**Human A549 lung epithelial cells: high-dose ΔS13 IFN-β variant versus mock at 24 h (rows 1–184 of 369)**

A549 lung epithelial reporter cells were treated for 24 h with the high (10×) dose of ΔS13, a natural IFN-β variant with enhanced IFNAR1/IFNAR2 binding, and compared with cells given control HEK293T supernatant.

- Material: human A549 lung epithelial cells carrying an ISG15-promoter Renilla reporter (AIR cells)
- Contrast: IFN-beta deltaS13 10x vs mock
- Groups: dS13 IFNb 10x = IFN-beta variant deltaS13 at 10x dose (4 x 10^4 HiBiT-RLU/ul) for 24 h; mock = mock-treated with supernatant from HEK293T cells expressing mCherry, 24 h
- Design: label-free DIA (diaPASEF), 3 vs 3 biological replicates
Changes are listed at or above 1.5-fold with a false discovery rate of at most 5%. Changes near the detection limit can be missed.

Of 7939 proteins tested, 271 were higher and 98 lower in “dS13 IFNb 10x” than in “mock”.

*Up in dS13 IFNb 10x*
- IFIT1 (Antiviral innate immune response effector IFIT1) [260×, 3/3 agree, q=3e-07]
- IFIT3 (Interferon-induced protein with tetratricopeptide repeats 3) [140×, 3/3 agree, q=1e-06]
- RIGI (Antiviral innate immune response receptor RIG-I) [36×, 3/3 agree, q=8e-07]
- IFITM1 (Interferon-induced transmembrane protein 1) [35×, 3/3 agree, q=5e-05]
- ISG20 (Interferon-stimulated gene 20 kDa protein) [32×, 3/3 agree, q=8e-07]
- SAMD9 (Sterile alpha motif domain-containing protein 9) [29×, 3/3 agree, q=3e-06]
- HERC6 (Probable E3 ubiquitin-protein ligase HERC6) [26×, 3/3 agree, q=1e-05]
- UBE2L6 (Ubiquitin/ISG15-conjugating enzyme E2 L6) [22×, 3/3 agree, q=1e-05]
- CEACAM1 (Cell adhesion molecule CEACAM1) [21×, 3/3 agree, q=0.0006]
- TRANK1 (TPR and ankyrin repeat-containing protein 1) [19×, 3/3 agree, q=6e-06]
- HELZ2 (3'-5' exoribonuclease HELZ2) [19×, 3/3 agree, q=3e-06]
- HERC5 (E3 ISG15--protein ligase HERC5) [18×, 3/3 agree, q=8e-07]
- GBP3 (Guanylate-binding protein 3) [17×, 3/3 agree, q=7e-05]
- OAS1 (2'-5'-oligoadenylate synthase 1) [16×, 3/3 agree, q=1e-05]
- DDX60 (Probable ATP-dependent RNA helicase DDX60) [15×, 3/3 agree, q=1e-05]
- SP110 (Sp110 nuclear body protein) [14×, 3/3 agree, q=0.001]
- IRF9 (Interferon regulatory factor 9) [10×, 3/3 agree, q=1e-05]
- APOL2 (Apolipoprotein L2) [10×, 3/3 agree, q=5e-06]
- DDX60L (Probable ATP-dependent RNA helicase DDX60-like) [10×, 3/3 agree, q=1e-05]
- DTX3L (E3 ubiquitin-protein ligase DTX3L) [9.7×, 3/3 agree, q=4e-06]
- C1R (Complement C1r subcomponent) [9.3×, 3/3 agree, q=0.001]
- PARP9 (Protein mono-ADP-ribosyltransferase PARP9) [9.1×, 3/3 agree, q=6e-06]
- PIK3AP1 (Phosphoinositide 3-kinase adapter protein 1) [9×, 3/3 agree, q=0.02]
- HLA-E (HLA class I histocompatibility antigen, alpha chain E) [8.8×, 3/3 agree, q=1e-05]
- HLA-C (HLA class I histocompatibility antigen, C alpha chain) [8.6×, 3/3 agree, q=2e-05]
- PSMB10 (Proteasome subunit beta type-10) [8.3×, 3/3 agree, q=6e-06]
- STAT2 (Signal transducer and activator of transcription 2) [8.2×, 3/3 agree, q=1e-05]
- PARP12 (Protein mono-ADP-ribosyltransferase PARP12) [8.1×, 3/3 agree, q=2e-05]
- TAP1 (Antigen peptide transporter 1) [7.8×, 3/3 agree, q=2e-06]
- SHFL (Shiftless antiviral inhibitor of ribosomal frameshifting protein) [7.2×, 3/3 agree, q=9e-05]
- TRIM14 (Tripartite motif-containing protein 14) [7.2×, 3/3 agree, q=5e-06]
- SAMHD1 (Deoxynucleoside triphosphate triphosphohydrolase SAMHD1) [7.2×, 3/3 agree, q=2e-06]
- PML (Protein PML) [7.1×, 3/3 agree, q=8e-06]
- PSMB9 (Proteasome subunit beta type-9) [6.9×, 3/3 agree, q=3e-06]
- OAS3 (2'-5'-oligoadenylate synthase 3) [6.9×, 3/3 agree, q=1e-06]
- PSMB8 (Proteasome subunit beta type-8) [6.7×, 3/3 agree, q=3e-06]
- LAP3 (Cytosol aminopeptidase) [6.7×, 3/3 agree, q=3e-06]
- TRIM21 (E3 ubiquitin-protein ligase TRIM21) [6.7×, 3/3 agree, q=6e-06]
- TGM2 (Protein-glutamine gamma-glutamyltransferase 2) [6.3×, 3/3 agree, q=5e-06]
- TAPBPL (Tapasin-related protein) [6.3×, 3/3 agree, q=8e-05]
- B2M (Beta-2-microglobulin) [6.3×, 3/3 agree, q=0.04]
- TAP2 (Antigen peptide transporter 2) [6.2×, 3/3 agree, q=1e-05]
- STAT1 (Signal transducer and activator of transcription 1-alpha/beta) [6×, 3/3 agree, q=2e-06]
- TYMP (Thymidine phosphorylase) [5.9×, 3/3 agree, q=7e-05]
- PARP14 (Protein mono-ADP-ribosyltransferase PARP14) [5.8×, 3/3 agree, q=5e-06]
- NT5C3A (Cytosolic 5'-nucleotidase 3A) [5.8×, 3/3 agree, q=6e-06]
- TAPBP (Tapasin) [5.7×, 3/3 agree, q=7e-05]
- HLA-B (HLA class I histocompatibility antigen, B alpha chain) [5.7×, 3/3 agree, q=0.0002]
- CDK18 (Cyclin-dependent kinase 18) [5.6×, 3/3 agree, q=2e-05]
- CTSS (Cathepsin S) [5.5×, 3/3 agree, q=4e-06]
- SP100 (Nuclear autoantigen Sp-100) [5.1×, 3/3 agree, q=3e-06]
- RNF213 (E3 ubiquitin-protein ligase RNF213) [4.9×, 3/3 agree, q=3e-06]
- BTN3A3 (Butyrophilin subfamily 3 member A3) [4.9×, 3/3 agree, q=0.0001]
- IFIT5 (Interferon-induced protein with tetratricopeptide repeats 5) [4.3×, 3/3 agree, q=7e-05]
- TRAFD1 (TRAF-type zinc finger domain-containing protein 1) [4.2×, 3/3 agree, q=0.008]
- PRKD2 (Serine/threonine-protein kinase D2) [4.1×, 3/3 agree, q=1e-05]
- NMI (N-myc-interactor) [4.1×, 3/3 agree, q=7e-05]
- TDRD7 (Tudor domain-containing protein 7) [4×, 3/3 agree, q=1e-05]
- ANGPTL4 (Angiopoietin-related protein 4) [4×, 3/3 agree, q=0.0001]
- MAP2 (Microtubule-associated protein 2) [3.9×, 3/3 agree, q=0.0008]
- LGALS3BP (Galectin-3-binding protein) [3.9×, 3/3 agree, q=0.0001]
- IFI35 (Interferon-induced 35 kDa protein) [3.9×, 3/3 agree, q=2e-05]
- PRR15 (Proline-rich protein 15) [3.9×, 3/3 agree, q=0.03]
- HK2 (Hexokinase-2) [3.9×, 3/3 agree, q=0.001]
- PLSCR1 (Phospholipid scramblase 1) [3.9×, 3/3 agree, q=0.003]
- COL5A2 (Collagen alpha-2(V) chain) [3.8×, 3/3 agree, q=9e-05]
- IGFBP3 (Insulin-like growth factor-binding protein 3) [3.8×, 3/3 agree, q=0.001]
- ACY3 (N-acyl-aromatic-L-amino acid amidohydrolase (carboxylate-forming)) [3.7×, 3/3 agree, q=0.001]
- WARS1 (Tryptophan--tRNA ligase, cytoplasmic) [3.7×, 3/3 agree, q=2e-05]
- OGFR (Opioid growth factor receptor) [3.5×, 3/3 agree, q=9e-05]
- TREX1 (Three-prime repair exonuclease 1) [3.3×, 3/3 agree, q=0.01]

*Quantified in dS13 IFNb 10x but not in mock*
- MX1 (Interferon-induced GTP-binding protein Mx1) [3/3 replicates]
- BST2 (Bone marrow stromal antigen 2) [3/3 replicates]
- IDO1 (Indoleamine 2,3-dioxygenase 1) [3/3 replicates]
- UBA7 (Ubiquitin-like modifier-activating enzyme 7) [3/3 replicates]
- OAS2 (2'-5'-oligoadenylate synthase 2) [3/3 replicates]
- OASL (2'-5'-oligoadenylate synthase-like protein) [3/3 replicates]
- CMPK2 (UMP-CMP kinase 2, mitochondrial) [3/3 replicates]
- TRIM22 (E3 ubiquitin-protein ligase TRIM22) [3/3 replicates]
- APOL1 (Apolipoprotein L1) [3/3 replicates]
- HLA-F (HLA class I histocompatibility antigen, alpha chain F) [3/3 replicates]
- GBP7 (Guanylate-binding protein 7) [3/3 replicates]
- THEMIS2 (Protein THEMIS2) [3/3 replicates]
- CASP1 (Caspase-1) [3/3 replicates]
- LAMP3 (Lysosome-associated membrane glycoprotein 3) [3/3 replicates]
- ZBP1 (Z-DNA-binding protein 1) [3/3 replicates]
- PLAAT2 (Phospholipase A and acyltransferase 2) [3/3 replicates]
- GBP1 (Guanylate-binding protein 1) [3/3 replicates]
- IFI16 (Gamma-interferon-inducible protein 16) [3/3 replicates]
- XAF1 (XIAP-associated factor 1) [3/3 replicates]
- IFI44 (Interferon-induced protein 44) [3/3 replicates]
- IRF7 (Interferon regulatory factor 7) [3/3 replicates]
- RTP4 (Receptor-transporting protein 4) [3/3 replicates]
- MDK (Midkine) [3/3 replicates]
- MX2 (Interferon-induced GTP-binding protein Mx2) [3/3 replicates]
- DHX58 (ATP-dependent RNA helicase DHX58) [3/3 replicates]
- PLEKHA4 (Pleckstrin homology domain-containing family A member 4) [3/3 replicates]
- SLC15A3 (Solute carrier family 15 member 3) [3/3 replicates]
- GSDMB (Gasdermin-B) [3/3 replicates]
- PFKFB4 (6-phosphofructo-2-kinase/fructose-2,6-bisphosphatase 4) [3/3 replicates]
- SAMD9L (Sterile alpha motif domain-containing protein 9-like) [3/3 replicates]
- RSAD2 (S-adenosylmethionine-dependent nucleotide dehydratase RSAD2) [3/3 replicates]
- SP140L (Nuclear body protein SP140-like protein) [3/3 replicates]
- PLAAT4 (Phospholipase A and acyltransferase 4) [3/3 replicates]
- PARP3 (Protein mono-ADP-ribosyltransferase PARP3) [3/3 replicates]
- EPSTI1 (Epithelial-stromal interaction protein 1) [3/3 replicates]
- CFB (Complement factor B) [3/3 replicates]
- APOL3 (Apolipoprotein L3) [3/3 replicates]
- C18orf32 (UPF0729 protein C18orf32) [3/3 replicates]
- CD274 (Programmed cell death 1 ligand 1) [3/3 replicates]
- RILP (Rab-interacting lysosomal protein) [3/3 replicates]
- NLRC5 (Protein NLRC5) [3/3 replicates]
- TXNDC16 (Thioredoxin domain-containing protein 16) [3/3 replicates]

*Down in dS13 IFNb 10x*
- CHST3 (Carbohydrate sulfotransferase 3) [2.8×, 3/3 agree, q=0.03]
- RFLNB (Refilin-B) [2.7×, 3/3 agree, q=0.0002]
- ANKS4B (Ankyrin repeat and SAM domain-containing protein 4B) [2.7×, 3/3 agree, q=0.006]
- MGAM (Maltase-glucoamylase) [2.6×, 3/3 agree, q=0.02]
- SORL1 (Sortilin-related receptor) [2.5×, 2/2 agree, q=0.003]
- ZNF706 (Zinc finger protein 706) [2.5×, 3/3 agree, q=0.01]
- NDFIP2 (NEDD4 family-interacting protein 2) [2.4×, 3/3 agree, q=0.04]
- PRDM10 (PR domain zinc finger protein 10) [2.2×, 3/3 agree, q=0.03]
- GAS2L3 (GAS2-like protein 3) [2.2×, 3/3 agree, q=0.003]
- ADH1C (Alcohol dehydrogenase 1C) [2.1×, 3/3 agree, q=0.004]
- HPGD (15-hydroxyprostaglandin dehydrogenase [NAD(+)]) [2.1×, 3/3 agree, q=0.003]
- BCAS1 (Breast carcinoma-amplified sequence 1) [2×, 3/3 agree, q=0.004]
- SMTN (Smoothelin) [2×, 3/3 agree, q=0.02]
- RHOBTB3 (Rho-related BTB domain-containing protein 3) [2×, 3/3 agree, q=0.005]
- AR (Androgen receptor) [2×, 3/3 agree, q=0.01]
- CHURC1 (Protein Churchill) [2×, 3/3 agree, q=0.002]
- CASTOR2 (Cytosolic arginine sensor for mTORC1 subunit 2) [1.9×, 3/3 agree, q=0.01]
- SORT1 (Sortilin) [1.9×, 3/3 agree, q=0.009]
- TMEM168 (Transmembrane protein 168) [1.9×, 3/3 agree, q=0.02]
- FRAS1 (Extracellular matrix organizing protein FRAS1) [1.9×, 3/3 agree, q=0.01]
- LONRF2 (LON peptidase N-terminal domain and RING finger protein 2) [1.8×, 3/3 agree, q=0.004]
- USP22 (Ubiquitin carboxyl-terminal hydrolase 22) [1.8×, 3/3 agree, q=0.01]
- SIRT2 (NAD-dependent protein deacetylase sirtuin-2) [1.8×, 3/3 agree, q=0.009]
- PRADC1 (Protease-associated domain-containing protein 1) [1.8×, 3/3 agree, q=0.04]
- ABHD15 (Protein ABHD15) [1.8×, 3/3 agree, q=0.04]
- NGEF (Ephexin-1) [1.8×, 3/3 agree, q=0.006]
- NEK2 (Serine/threonine-protein kinase Nek2) [1.8×, 3/3 agree, q=0.008]
- METTL5 (rRNA N(6)-adenosine-methyltransferase METTL5) [1.8×, 3/3 agree, q=0.03]
- PSMD10 (26S proteasome non-ATPase regulatory subunit 10) [1.8×, 3/3 agree, q=0.04]
- OIP5 (Protein Mis18-beta) [1.8×, 3/3 agree, q=0.03]
- ABHD4 ((Lyso)-N-acylphosphatidylethanolamine lipase) [1.8×, 3/3 agree, q=0.004]
- CYP24A1 (1,25-dihydroxyvitamin D(3) 24-hydroxylase, mitochondrial) [1.7×, 3/3 agree, q=0.003]
- TBC1D14 (TBC1 domain family member 14) [1.7×, 3/3 agree, q=0.02]
- KIF20B (Kinesin-like protein KIF20B) [1.7×, 3/3 agree, q=0.006]
- EFR3B (Protein EFR3 homolog B) [1.7×, 3/3 agree, q=0.004]
- USH1C (Harmonin) [1.7×, 3/3 agree, q=0.02]
- PCDH9 (Protocadherin-9) [1.7×, 3/3 agree, q=0.01]
- MTO1 (5-taurinomethyluridine-[tRNA] synthase subunit MTO1, mitochondrial) [1.7×, 3/3 agree, q=0.001]
- PLCXD3 (PI-PLC X domain-containing protein 3) [1.7×, 3/3 agree, q=0.007]
- CLN5 (Bis(monoacylglycero)phosphate synthase CLN5) [1.7×, 3/3 agree, q=0.03]
- KIF20A (Kinesin-like protein KIF20A) [1.7×, 3/3 agree, q=0.01]
- SPDEF (SAM pointed domain-containing Ets transcription factor) [1.7×, 3/3 agree, q=0.03]
- WBP2 (WW domain-binding protein 2) [1.7×, 3/3 agree, q=0.02]
- TMOD1 (Tropomodulin-1) [1.7×, 3/3 agree, q=0.006]
- GPATCH11 (G patch domain-containing protein 11) [1.7×, 3/3 agree, q=0.002]
- CDCA7L (Cell division cycle-associated 7-like protein) [1.7×, 3/3 agree, q=0.009]
- PGM5 (Phosphoglucomutase-like protein 5) [1.7×, 3/3 agree, q=0.05]
- HMGCR (3-hydroxy-3-methylglutaryl-coenzyme A reductase) [1.7×, 3/3 agree, q=0.03]
- SETD7 (Histone-lysine N-methyltransferase SETD7) [1.7×, 3/3 agree, q=0.01]
- CRYM (Ketimine reductase mu-crystallin) [1.7×, 3/3 agree, q=0.009]
- PSMB6 (Proteasome subunit beta type-6) [1.7×, 3/3 agree, q=0.003]
- ADGRG1 (Adhesion G-protein coupled receptor G1) [1.7×, 3/3 agree, q=0.03]
- ROMO1 (Reactive oxygen species modulator 1) [1.7×, 3/3 agree, q=0.03]
- CLIP4 (CAP-Gly domain-containing linker protein 4) [1.7×, 3/3 agree, q=0.01]
- STAT4 (Signal transducer and activator of transcription 4) [1.6×, 3/3 agree, q=0.01]
- NR5A2 (Nuclear receptor subfamily 5 group A member 2) [1.6×, 3/3 agree, q=0.04]
- RPP21 (Ribonuclease P protein subunit p21) [1.6×, 3/3 agree, q=0.03]
- UNC13D (Protein unc-13 homolog D) [1.6×, 3/3 agree, q=0.008]
- TPD52L1 (Tumor protein D53) [1.6×, 3/3 agree, q=0.02]
- SMPD1 (Sphingomyelin phosphodiesterase) [1.6×, 3/3 agree, q=0.02]
- EHD2 (EH domain-containing protein 2) [1.6×, 3/3 agree, q=0.0008]
- ANXA13 (Annexin A13) [1.6×, 3/3 agree, q=0.002]
- MAP1LC3B2 (Microtubule-associated protein 1 light chain 3 beta 2) [1.6×, 3/3 agree, q=0.03]
- NT5DC2 (5'-nucleotidase domain-containing protein 2) [1.6×, 3/3 agree, q=0.005]
- FADS1 (Acyl-CoA (8-3)-desaturase) [1.6×, 3/3 agree, q=0.002]
- SHCBP1 (SHC SH2 domain-binding protein 1) [1.6×, 3/3 agree, q=0.007]
- HELZ (Probable helicase with zinc finger domain) [1.6×, 3/3 agree, q=0.009]
- DHFR (Dihydrofolate reductase) [1.6×, 3/3 agree, q=0.005]
- ABHD18 (Protein ABHD18) [1.6×, 3/3 agree, q=0.03]
- SPC24 (Kinetochore protein Spc24) [1.6×, 3/3 agree, q=0.01]
- POU2F1 (POU domain, class 2, transcription factor 1) [1.6×, 3/3 agree, q=0.04]

Beyond the core antiviral genes, the increases include guanylate-binding proteins (GBP3, GBP7), IDO1, caspase-1 and caspase-4, and non-classical HLA-E and HLA-F, pointing to inflammatory and antigen-presentation arms of the response. Decreases are modest, mostly about two-fold, and include the androgen receptor, sortilin and SORL1.